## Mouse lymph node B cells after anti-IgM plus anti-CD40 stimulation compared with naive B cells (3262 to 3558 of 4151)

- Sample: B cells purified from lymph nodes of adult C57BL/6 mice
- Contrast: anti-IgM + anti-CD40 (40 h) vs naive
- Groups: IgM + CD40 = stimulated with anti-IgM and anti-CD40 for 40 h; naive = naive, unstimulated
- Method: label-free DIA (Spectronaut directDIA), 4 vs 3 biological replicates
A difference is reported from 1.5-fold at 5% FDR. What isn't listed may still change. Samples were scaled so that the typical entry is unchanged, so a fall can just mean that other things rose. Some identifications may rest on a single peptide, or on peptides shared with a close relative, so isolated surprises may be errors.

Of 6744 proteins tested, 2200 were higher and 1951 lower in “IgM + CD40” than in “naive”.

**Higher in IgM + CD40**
- Sgta – Small glutamine-rich tetratricopeptide repeat-containing protein alpha	1.9x
- Irf2bp1 – Interferon regulatory factor 2-binding protein 1	1.9x
- Otud4 – OTU domain-containing protein 4	1.9x
- Rbbp4 – Histone-binding protein RBBP4	1.9x
- Dck – Deoxycytidine kinase	1.9x
- Leprotl1 – Leptin receptor overlapping transcript-like 1	1.9x
- Tigar – Fructose-2,6-bisphosphatase TIGAR	1.9x
- Ahctf1 – Protein ELYS	1.9x
- Chmp7 – Charged multivesicular body protein 7	1.9x
- Stat3 – Signal transducer and activator of transcription 3	1.9x
- Qars1 – Glutamine--tRNA ligase	1.9x
- Mrps21 – Small ribosomal subunit protein bS21m	1.9x
- Smad3 – Mothers against decapentaplegic homolog 3	1.9x
- Cox7a2 – Cytochrome c oxidase subunit 7A2, mitochondrial	1.9x
- Clns1a – Methylosome subunit pICln	1.9x
- Csnk2b – Casein kinase II subunit beta	1.9x
- Dnaaf10 – Dynein axonemal assembly factor 10	1.9x
- Qtrt1 – Queuine tRNA-ribosyltransferase catalytic subunit 1	1.9x
- Galns – N-acetylgalactosamine-6-sulfatase	1.9x
- Ric1 – Guanine nucleotide exchange factor subunit RIC1	1.9x
- Polr3f – DNA-directed RNA polymerase III subunit RPC6	1.9x
- Rgs3 – Regulator of G-protein signaling 3	1.9x
- Spib – Transcription factor Spi-B	1.9x
- Taf1c – TATA box-binding protein-associated factor RNA polymerase I subunit C	1.9x
- Pfdn6 – Prefoldin subunit 6	1.9x
- Npm3 – Nucleoplasmin-3	1.9x
- Fkbp1a – Peptidyl-prolyl cis-trans isomerase FKBP1A	1.9x
- Tmem147 – BOS complex subunit TMEM147	1.9x
- Zc3h7a – E9Zinc finger CCCH type containing 7 A	1.9x
- Rab27a – Ras-related protein Rab-27A	1.9x
- Nkapd1 – E9NKAP domain containing 1	1.9x
- Anapc7 – Anaphase-promoting complex subunit 7	1.9x
- Eif4g2 – Eukaryotic translation initiation factor 4 gamma 2	1.9x
- Lamp2 – Lysosome-associated membrane glycoprotein 2	1.9x
- St13 – Hsc70-interacting protein	1.9x
- Sec63 – Translocation protein SEC63 homolog	1.9x
- Uxt – Protein UXT	1.9x
- Dgkd – Diacylglycerol kinase delta	1.9x
- Gtf2h2 – General transcription factor IIH subunit 2	1.9x
- Eif2ak2 – Interferon-induced, double-stranded RNA-activated protein kinase	1.9x
- Fsaf1 – 40S small subunit processome assembly factor 1	1.9x
- Ddx19a – ATP-dependent RNA helicase DDX19A	1.9x
- Alg8 – Dolichyl pyrophosphate Glc1Man9GlcNAc2 alpha-1,3-glucosyltransferase	1.9x
- Vav3 – Guanine nucleotide exchange factor VAV3	1.9x
- Gpbp1 – Vasculin	1.9x
- Hnrnpab – Heterogeneous nuclear ribonucleoprotein A/B	1.9x
- Rtn4 – Reticulon-4	1.9x
- Inpp5b – Type II inositol 1,4,5-trisphosphate 5-phosphatase	1.9x
- Tmem214 – Transmembrane protein 214	1.9x
- Traf3 – TNF receptor-associated factor 3	1.9x
- Elp2 – Elongator complex protein 2	1.9x
- Rmdn3 – Regulator of microtubule dynamics protein 3	1.9x
- Tmem131l – Transmembrane protein 131-like	1.9x
- Renbp – N-acylglucosamine 2-epimerase	1.9x
- Erich1 – E9Glutamate rich 1	1.9x
- Eef2kmt – Protein-lysine N-methyltransferase EEF2KMT	1.9x
- Fxr1 – RNA-binding protein FXR1	1.9x
- Cep43 – Centrosomal protein 43	1.9x
- Csnk1d – Casein kinase I isoform delta	1.9x
- Riok1 – Serine/threonine-protein kinase RIO1	1.9x
- Mrpl16 – Large ribosomal subunit protein uL16m	1.9x
- Ttc1 – Tetratricopeptide repeat protein 1	1.9x
- Psmc2 – 26S proteasome regulatory subunit 7	1.9x
- Aar2 – Protein AAR2 homolog	1.9x
- Ankhd1 – E9Ankyrin repeat and KH domain containing 1	1.9x
- Stat5b – Signal transducer and activator of transcription 5B	1.9x
- Kptn – KICSTOR complex protein kaptin	1.9x
- Tmem33 – Transmembrane protein 33	1.9x
- Trmt112 – Multifunctional methyltransferase subunit TRM112-like protein	1.9x
- Mrps14 – Small ribosomal subunit protein uS14m	1.9x
- Igf2r – Cation-independent mannose-6-phosphate receptor	1.9x
- Eef1d – Elongation factor 1-delta	1.9x
- Nup205 – B9Nucleoporin 205	1.9x
- Nfkb1 – Nuclear factor NF-kappa-B p105 subunit	1.9x
- Dnaja1 – DnaJ homolog subfamily A member 1	1.9x
- Nup43 – Nucleoporin Nup43	1.9x
- Zcchc7 – Zinc finger CCHC domain-containing protein 7	1.9x
- Cmc2 – COX assembly mitochondrial protein 2 homolog	1.9x
- Asb3 – Ankyrin repeat and SOCS box protein 3	1.9x
- Pin1 – Peptidyl-prolyl cis-trans isomerase NIMA-interacting 1	1.9x
- Erh – Enhancer of rudimentary homolog	1.9x
- Timm44 – Mitochondrial import inner membrane translocase subunit TIM44	1.9x
- Tnpo1 – Transportin-1	1.9x
- Cnpy3 – Protein canopy homolog 3	1.9x
- Sp140 – Q6Sp140 nuclear body protein	1.9x
- Pip5k1a – Phosphatidylinositol 4-phosphate 5-kinase type-1 alpha	1.9x
- Glrx5 – Glutaredoxin-related protein 5, mitochondrial	1.9x
- Ccdc50 – Coiled-coil domain-containing protein 50	1.9x
- Psen1 – Presenilin-1	1.9x
- Abcf1 – ATP-binding cassette sub-family F member 1	1.9x
- Aatf – Protein AATF	1.9x
- Trim30a – Tripartite motif-containing protein 30A	1.9x
- Hspa2 – Heat shock-related 70 kDa protein 2	1.8x
- Wdr48 – WD repeat-containing protein 48	1.8x
- Tm9sf1 – Transmembrane 9 superfamily member 1	1.8x
- Atf1 – Cyclic AMP-dependent transcription factor ATF-1	1.8x
- Mettl1 – tRNA (guanine-N(7)-)-methyltransferase	1.8x
- Plek – Pleckstrin	1.8x
- Mrpl9 – Large ribosomal subunit protein bL9m	1.8x
- Aph1a – Gamma-secretase subunit APH-1A	1.8x
- Chchd1 – Small ribosomal subunit protein mS37	1.8x
- Gtf2i – General transcription factor II-I	1.8x
- Pus7l – Pseudouridylate synthase PUS7L	1.8x
- Ube2j1 – Ubiquitin-conjugating enzyme E2 J1	1.8x
- Zeb1 – Zinc finger E-box-binding homeobox 1	1.8x
- Mrpl47 – Large ribosomal subunit protein uL29m	1.8x
- Spn – Leukosialin	1.8x
- Ola1 – Obg-like ATPase 1	1.8x
- Anapc4 – Anaphase-promoting complex subunit 4	1.8x
- Fmr1 – Fragile X messenger ribonucleoprotein 1	1.8x
- Fam118b – Protein FAM118B	1.8x
- Dhx36 – ATP-dependent DNA/RNA helicase DHX36	1.8x
- Ghitm – Growth hormone-inducible transmembrane protein	1.8x
- Denr – Density-regulated protein	1.8x
- Rpp25l – Ribonuclease P protein subunit p25-like protein	1.8x
- Rnaset2a/Rnaset2b – Ribonuclease T2-A	1.8x
- Lrrc59 – Leucine-rich repeat-containing protein 59	1.8x
- Rps21 – Small ribosomal subunit protein eS21	1.8x
- Crcp – DNA-directed RNA polymerase III subunit RPC9	1.8x
- Agap3 – Arf-GAP with GTPase, ANK repeat and PH domain-containing protein 3	1.8x
- Huwe1 – E3 ubiquitin-protein ligase HUWE1	1.8x
- Rpl10 – Large ribosomal subunit protein uL16	1.8x
- Nudcd3 – NudC domain-containing protein 3	1.8x
- Pcm1 – Pericentriolar material 1 protein	1.8x
- Runx3 – Runt-related transcription factor 3	1.8x
- Emc8 – ER membrane protein complex subunit 8	1.8x
- Pnkd – Probable thioesterase PNKD	1.8x
- Tuba1c – Tubulin alpha-1C chain	1.8x
- Tatdn2 – B7TatD DNase domain containing 2	1.8x
- Ciao1 – Probable cytosolic iron-sulfur protein assembly protein CIAO1	1.8x
- Trmt1 – tRNA (guanine(26)-N(2))-dimethyltransferase	1.8x
- Prps1l1 – Q32ribose-phosphate diphosphokinase	1.8x
- Mkrn2 – E3 ubiquitin-protein ligase makorin-2	1.8x
- Mvb12a – Multivesicular body subunit 12A	1.8x
- Nemf – Ribosome quality control complex subunit NEMF	1.8x
- Phc2 – Polyhomeotic-like protein 2	1.8x
- Pfdn1 – Prefoldin subunit 1	1.8x
- Bahd1 – Bromo adjacent homology domain-containing 1 protein	1.8x
- Ubl7 – Ubiquitin-like protein 7	1.8x
- Elac2 – Zinc phosphodiesterase ELAC protein 2	1.8x
- Ptcd2 – Pentatricopeptide repeat-containing protein 2, mitochondrial	1.8x
- Haus5 – HAUS augmin-like complex subunit 5	1.8x
- Arl5a – ADP-ribosylation factor-like protein 5A	1.8x
- Mrpl15 – Large ribosomal subunit protein uL15m	1.8x
- Bid – BH3-interacting domain death agonist	1.8x
- Oat – Ornithine aminotransferase, mitochondrial	1.8x
- Sec61a2 – Protein transport protein Sec61 subunit alpha isoform 2	1.8x
- Utp11 – Probable U3 small nucleolar RNA-associated protein 11	1.8x

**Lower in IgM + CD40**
- Arhgef7 – Rho guanine nucleotide exchange factor 7	1.8x
- Rapgef1 – A1Rap guanine nucleotide exchange factor (GEF) 1	1.8x
- Dbt – Lipoamide acyltransferase component of branched-chain alpha-keto acid dehydrogenase complex, mitochondrial	1.8x
- Dyrk1a – Dual specificity tyrosine-phosphorylation-regulated kinase 1A	1.8x
- Map2k3 – Dual specificity mitogen-activated protein kinase kinase 3	1.8x
- Uimc1 – BRCA1-A complex subunit RAP80	1.8x
- Ppp2r5c – Serine/threonine-protein phosphatase 2A 56 kDa regulatory subunit gamma isoform	1.8x
- Ncf2 – Neutrophil cytosol factor 2	1.8x
- Zmym3 – Zinc finger MYM-type protein 3	1.8x
- Echs1 – Enoyl-CoA hydratase, mitochondrial	1.8x
- Smpd2 – Sphingomyelin phosphodiesterase 2	1.8x
- Shprh – E3 ubiquitin-protein ligase SHPRH	1.8x
- Gpr180 – Integral membrane protein GPR180	1.8x
- Itpr1 – Inositol 1,4,5-trisphosphate-gated calcium channel ITPR1	1.8x
- Tor1b – Torsin-1B	1.8x
- Tfeb – Transcription factor EB	1.8x
- Mtmr6 – Phosphatidylinositol-3,5-bisphosphate 3-phosphatase MTMR6	1.8x
- Cd180 – CD180 antigen	1.8x
- Zfyve1 – Zinc finger FYVE domain-containing protein 1	1.8x
- Ahcy – Adenosylhomocysteinase	1.8x
- Ankrd13a – Ankyrin repeat domain-containing protein 13A	1.8x
- Nanp – N-acylneuraminate-9-phosphatase	1.8x
- Terf2 – Telomeric repeat-binding factor 2	1.8x
- Psmd5 – 26S proteasome non-ATPase regulatory subunit 5	1.8x
- Samd9l – Sterile alpha motif domain-containing protein 9-like	1.8x
- Mrm1 – rRNA methyltransferase 1, mitochondrial	1.8x
- Kcmf1 – E3 ubiquitin-protein ligase KCMF1	1.8x
- Nsmce4a – G3Non-structural maintenance of chromosomes element 4	1.8x
- Ccar2 – Cell cycle and apoptosis regulator protein 2	1.8x
- Wwp2 – NEDD4-like E3 ubiquitin-protein ligase WWP2	1.8x
- Acadm – Medium-chain specific acyl-CoA dehydrogenase, mitochondrial	1.8x
- Cxxc1 – CXXC-type zinc finger protein 1	1.8x
- Ube2h – Ubiquitin-conjugating enzyme E2 H	1.8x
- Gdap2 – Ganglioside-induced differentiation-associated protein 2	1.8x
- Map4k1 – Mitogen-activated protein kinase kinase kinase kinase 1	1.8x
- Cdc42se2 – CDC42 small effector protein 2	1.8x
- Mcat – Malonyl-CoA-acyl carrier protein transacylase, mitochondrial	1.8x
- Adpgk – ADP-dependent glucokinase	1.8x
- Pik3c3 – Phosphatidylinositol 3-kinase catalytic subunit type 3	1.8x
- Arl14ep – ARL14 effector protein	1.8x
- Arb2a – Cotranscriptional regulator ARB2A	1.8x
- Stard5 – StAR-related lipid transfer protein 5	1.8x
- Lrrc8a – Volume-regulated anion channel subunit LRRC8A	1.8x
- Myh9 – Myosin-9	1.8x
- Pon2 – Serum paraoxonase/arylesterase 2	1.8x
- Vti1b – Vesicle transport through interaction with t-SNAREs homolog 1B	1.8x
- Rab15 – Ras-related protein Rab-15	1.8x
- Arpc2 – Actin-related protein 2/3 complex subunit 2	1.8x
- Stag2 – Cohesin subunit SA-2	1.8x
- Vps41 – Vacuolar protein sorting-associated protein 41 homolog	1.8x
- Crkl – Crk-like protein	1.8x
- Lman2l – VIP36-like protein	1.8x
- Tap2 – Antigen peptide transporter 2	1.8x
- Wbp2 – WW domain-binding protein 2	1.8x
- Dnm3 – Dynamin-3	1.8x
- Pan2 – PAN2-PAN3 deadenylation complex catalytic subunit Pan2	1.8x
- Scamp4 – Secretory carrier-associated membrane protein 4	1.8x
- Icmt – Protein-S-isoprenylcysteine O-methyltransferase	1.8x
- Spcs1 – Signal peptidase complex subunit 1	1.8x
- Dido1 – Death-inducer obliterator 1	1.8x
- Zc3h12d – Probable ribonuclease ZC3H12D	1.8x
- Rela – Transcription factor p65	1.8x
- Glo1 – Lactoylglutathione lyase	1.8x
- Trappc2 – Trafficking protein particle complex subunit 2	1.8x
- Endog – Endonuclease G, mitochondrial	1.8x
- Cstf2 – Cleavage stimulation factor subunit 2	1.8x
- Akr7a2 – Aflatoxin B1 aldehyde reductase member 2	1.7x
- Ebp – 3-beta-hydroxysteroid-Delta(8),Delta(7)-isomerase	1.7x
- Rap1gds1 – Rap1 GTPase-GDP dissociation stimulator 1	1.7x
- Ilvbl – 2-hydroxyacyl-CoA lyase 2	1.7x
- Aak1 – AP2-associated protein kinase 1	1.7x
- Kat5 – Histone acetyltransferase KAT5	1.7x
- Ech1 – Delta(3,5)-Delta(2,4)-dienoyl-CoA isomerase, mitochondrial	1.7x
- Cd74 – H-2 class II histocompatibility antigen gamma chain	1.7x
- Rfxap – Regulatory factor X-associated protein	1.7x
- Ripk2 – Receptor-interacting serine/threonine-protein kinase 2	1.7x
- Prkce – Protein kinase C epsilon type	1.7x
- Spcs3 – Signal peptidase complex subunit 3	1.7x
- Scnm1 – Sodium channel modifier 1	1.7x
- Klc4 – Kinesin light chain 4	1.7x
- Setd1a – Histone-lysine N-methyltransferase SETD1A	1.7x
- Arl6ip6 – ADP-ribosylation factor-like protein 6-interacting protein 6	1.7x
- Spg7 – Mitochondrial inner membrane m-AAA protease component paraplegin	1.7x
- Arpc4 – Actin-related protein 2/3 complex subunit 4	1.7x
- Smc1a – Structural maintenance of chromosomes protein 1A	1.7x
- Actr5 – Actin-related protein 5	1.7x
- Kansl1 – KAT8 regulatory NSL complex subunit 1	1.7x
- Sec23a – Protein transport protein Sec23A	1.7x
- Trpv2 – Transient receptor potential cation channel subfamily V member 2	1.7x
- Trappc11 – Trafficking protein particle complex subunit 11	1.7x
- Stag1 – Cohesin subunit SA-1	1.7x
- Alg2 – Alpha-1,3/1,6-mannosyltransferase ALG2	1.7x
- Mtarc2 – Mitochondrial amidoxime reducing component 2	1.7x
- Ap3b1 – AP-3 complex subunit beta-1	1.7x
- Acap2 – Arf-GAP with coiled-coil, ANK repeat and PH domain-containing protein 2	1.7x
- Dazap1 – DAZ-associated protein 1	1.7x
- Sars2 – Serine--tRNA ligase, mitochondrial	1.7x
- Morc3 – MORC family CW-type zinc finger protein 3	1.7x
- Wdr11 – WD repeat-containing protein 11	1.7x
- Tktl2 – Transketolase-like protein 2	1.7x
- Bcat2 – Branched-chain-amino-acid aminotransferase, mitochondrial	1.7x
- Opa1 – Dynamin-like GTPase OPA1, mitochondrial	1.7x
- Hexa – Beta-hexosaminidase subunit alpha	1.7x
- Vav2 – Guanine nucleotide exchange factor VAV2	1.7x
- Flot1 – Flotillin-1	1.7x
- Nipsnap3b – Protein NipSnap homolog 3B	1.7x
- Gpx4 – Phospholipid hydroperoxide glutathione peroxidase GPX4	1.7x
- Atp11c – Phospholipid-transporting ATPase 11C	1.7x
- Tor1a – Torsin-1A	1.7x
- Tatdn1 – Deoxyribonuclease TATDN1	1.7x
- Galnt1 – Polypeptide N-acetylgalactosaminyltransferase 1	1.7x
- Esco1 – N-acetyltransferase ESCO1	1.7x
- Opa3 – Optic atrophy 3 protein homolog	1.7x
- Sarnp – SAP domain-containing ribonucleoprotein	1.7x
- Dpp4 – Dipeptidyl peptidase 4	1.7x
- Mpp1 – 55 kDa erythrocyte membrane protein	1.7x
- Prpsap2 – Phosphoribosyl pyrophosphate synthase-associated protein 2	1.7x
- Vac14 – Protein VAC14 homolog	1.7x
- Rasal3 – RAS protein activator like-3	1.7x
- Mob3a – MOB kinase activator 3A	1.7x
- Tbc1d22a – TBC1 domain family member 22A	1.7x
- Cggbp1 – CGG triplet repeat-binding protein 1	1.7x
- Fgfr1op2 – FGFR1 oncogene partner 2 homolog	1.7x
- Lsp1 – Lymphocyte-specific protein 1	1.7x
- P01723 – Ig lambda-1 chain V region	1.7x
- Cryzl1 – Quinone oxidoreductase-like protein 1	1.7x
- Vps45 – Vacuolar protein sorting-associated protein 45	1.7x
- Tle5 – TLE family member 5	1.7x
- Rufy3 – Protein RUFY3	1.7x
- Tbp – TATA-box-binding protein	1.7x
- Hmox2 – Heme oxygenase 2	1.7x
- Zcrb1 – Zinc finger CCHC-type and RNA-binding motif-containing protein 1	1.7x
- Safb2 – Scaffold attachment factor B2	1.7x
- Wdr44 – WD repeat-containing protein 44	1.7x
- Ppp1cb – Serine/threonine-protein phosphatase PP1-beta catalytic subunit	1.7x
- Q6PIU9 – Uncharacterized protein FLJ45252 homolog	1.7x
- Paxbp1 – PAX3- and PAX7-binding protein 1	1.7x
- Cdyl – Chromodomain Y-like protein	1.7x
- Mlxip – MLX-interacting protein	1.7x
- Trappc8 – A0A286Trafficking protein particle complex 8	1.7x
- Coq9 – Ubiquinone biosynthesis protein COQ9, mitochondrial	1.7x
- Man2a1 – Alpha-mannosidase 2	1.7x
- Phf23 – PHD finger protein 23	1.7x
- H4c1 – Histone H4	1.7x
- Sin3a – Paired amphipathic helix protein Sin3a	1.7x
- Clk2 – Dual specificity protein kinase CLK2	1.7x
- Toe1 – Target of EGR1 protein 1	1.7x
- Znf143 – Zinc finger protein 143	1.7x
- P01670 – Ig kappa chain V-III region PC 6684	1.7x